**rpsC, Small ribosomal subunit protein uS3 in Escherichia coli**

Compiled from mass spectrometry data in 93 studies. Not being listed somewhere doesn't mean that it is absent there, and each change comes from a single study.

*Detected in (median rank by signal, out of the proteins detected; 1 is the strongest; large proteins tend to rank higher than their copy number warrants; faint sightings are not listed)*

- cultured cells (Escherichia coli with Escherichia virus T7) [no. 15 of 2700 (1 study)]
- cultured cells (Escherichia coli with Eggerthella lenta) [no. 18 of 1300 (1 study)]
- cultured cells [no. 37 of 1600 (73 studies, middle half 20 to 66)]
- cultured cells (Escherichia coli with Piromyces finnis) [no. 45 of 1600 (1 study)]
- cultured cells (Escherichia coli with Escherichia phage hildybeyeler) [no. 68 of 2400 (1 study)]
- biofilm [no. 78 of 2100 (2 studies, 54 to 100)]
- adhered cells [no. 110 of 1000 (1 study)]
- SNU-C5 cells (Homo sapiens with Escherichia coli) [no. 2800 of 9100 (1 study)]

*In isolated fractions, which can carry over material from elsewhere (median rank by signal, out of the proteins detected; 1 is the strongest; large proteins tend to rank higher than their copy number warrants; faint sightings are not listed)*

- cultured cells, 30S ribosomal particles [no. 2 of 1000 (1 study)]
- cultured cells, 40S particles [no. 8 of 1000 (1 study)]
- cultured cells, OOPS interphase [no. 12 of 1100 (1 study)]
- cultured cells, soluble fraction [no. 19 of 2100 (1 study)]
- colony biofilm, outer membrane and extracellular matrix [no. 12 of 610 (1 study)]
- cultured cells, soluble high molecular weight fraction [no. 22 of 1800 (1 study)]
- cultured cells, 20S particles [no. 20 of 1100 (1 study)]
- cultured cells, inclusion bodies [no. 23 of 1100 (1 study)]
- cultured cells, membrane vesicles, gradient fraction 8 [no. 31 of 2000 (1 study)]
- cultured cells, membrane vesicles, gradient fraction 11 [no. 32 of 1900 (1 study)]
- cultured cells, membrane vesicles, gradient fraction 7 [no. 33 of 2000 (1 study)]
- cultured cells, membrane vesicles [no. 31 of 1500 (1 study)]
- cultured cells, 50S ribosomal particles [no. 24 of 860 (1 study)]
- cultured cells, membrane vesicles, gradient fraction 10 [no. 28 of 1100 (1 study)]
- cultured cells, ribosomes [no. 19 of 460 (2 studies, 2 to 36)]
- cultured cells, membrane vesicles, gradient fraction 6 [no. 45 of 2000 (1 study)]
- cultured cells, membrane vesicles, gradient fraction 2 [no. 29 of 760 (1 study)]
- cultured cells, insoluble fraction [no. 48 of 1500 (4 studies, 2 to 120)]
- cultured cells, membranes [no. 50 of 1600 (2 studies, 47 to 54)]
- cultured cells, Tris/SDS-soluble fraction [no. 34 of 650 (1 study)]
- cultured cells, membrane vesicles, gradient fraction 5 [no. 71 of 2000 (1 study)]
- cultured cells, 50S ribosomal subunits [no. 44 of 560 (1 study)]
- cultured cells, membrane vesicles, gradient fraction 3 [no. 77 of 1600 (1 study)]
- cultured cells, membrane vesicles, gradient fraction 4 [no. 89 of 2000 (1 study)]
- cultured cells, extracellular vesicles [no. 76 of 660 (2 studies, 41 to 110)]
- cultured cells, protein aggregates [no. 180 of 2400 (1 study)]
- cultured cells, Tris-soluble fraction [no. 140 of 830 (1 study)]
- cultured cells, Tris/Triton X-100-soluble fraction [no. 170 of 820 (1 study)]
- culture medium (Escherichia phage lambda with Escherichia coli) [no. 360 of 1500 (1 study)]

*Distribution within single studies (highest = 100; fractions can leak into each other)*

- fractions of cultured cells: Tris/SDS-soluble fraction 100, Tris/Triton X-100-soluble fraction 26, Tris-soluble fraction 26

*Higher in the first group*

- Escherichia coli W3110 Δrha cells carrying a rhamnose-inducible expression vector, grown in LB | periplasmic hGH production (Hbp signal peptide) vs empty vector | 2.1× (n=3)
- Escherichia coli W3110 Δrha cells carrying a rhamnose-inducible expression vector, grown in LB | periplasmic hGH production (OmpA signal peptide) vs empty vector | 1.7× (n=3)
- Escherichia coli W3110 Δrha cells carrying a rhamnose-inducible expression vector, grown in LB | periplasmic hGH production (PhoA signal peptide) vs empty vector | 1.9× (n=3)
- Escherichia coli K-12 cells growing in LB | 90 min outgrowth vs stationary phase (0 min) | 2.1× (n=2)
- Escherichia coli ATCC 25922 cells grown in LB to early stationary phase | corramycin (0.125x MIC) vs DMSO | 1.6× (n=4)
- Escherichia coli cells grown in M9 minimal medium | glucose plus casamino acids vs glucose only, strain LY177 | 2× (n=3)
- cultured Escherichia coli K-12 MG1655 cells grown in LB broth | lyophilized vs flash-frozen cell pellets before bead-beating | 13× (n=5)
- human SNU-C5 colorectal cancer cells | EPEC-0 infection (2 h) vs uninfected | 8.5× (n=2)
- human SNU-C5 colorectal cancer cells | EPEC-1 infection (2 h) vs uninfected | 45× (n=2)
- human SNU-C5 colorectal cancer cells | EPEC-2 infection (2 h) vs uninfected | 35× (n=2)
- human SNU-C5 colorectal cancer cells | EPEC-1 TirAA infection (2 h) vs uninfected | 54× (n=2)

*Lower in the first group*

- 20S particles from sucrose gradients of Escherichia coli K-12 cells vs 30S ribosomal particles from sucrose gradients of Escherichia coli K-12 cells | 20S particles vs 30S particles, both in rneΔMTS strain | 22× (n=3)
- Escherichia coli K-12 DH5α cells grown in M9LB medium | early stationary phase vs exponential phase | 1.5× (n=3)
- OOPS interphase (protein-RNA adducts) from UV-cross-linked Escherichia coli K-12 DH5α cells grown in M9LB medium | early stationary phase vs exponential phase | 1.3× (n=3)
- OOPS interphase (protein-RNA adducts) from UV-cross-linked Escherichia coli cells | RNase digestion vs no RNase | 1.9× (n=4)
- Escherichia coli cells grown in M9 minimal medium | strain LY177 vs strain BW25113, both in glucose | 3.3× (n=3)

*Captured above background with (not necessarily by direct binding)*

- probe-labelled proteins enriched from live Escherichia coli K12 ΔpdxJ cells | PL8 probe enrichment vs DMSO | 2.3× (n=3)
- probe-labelled proteins enriched from live Escherichia coli K12 ΔpdxJ cells | PL10 probe enrichment vs DMSO | 2.1× (n=3)

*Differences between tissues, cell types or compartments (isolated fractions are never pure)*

- Escherichia coli K-12 MG1655 cells grown in LB to early stationary phase | Tris/Triton X-100-soluble fraction vs Tris-soluble fraction | 1.6× higher (n=3)
- Escherichia coli K-12 MG1655 cells grown in LB to early stationary phase | Tris/SDS-soluble fraction vs Tris-soluble fraction | 4× higher (n=3)
- Escherichia coli cultured cells | outer membrane vesicles vs parent whole bacteria | 11× higher (n=3)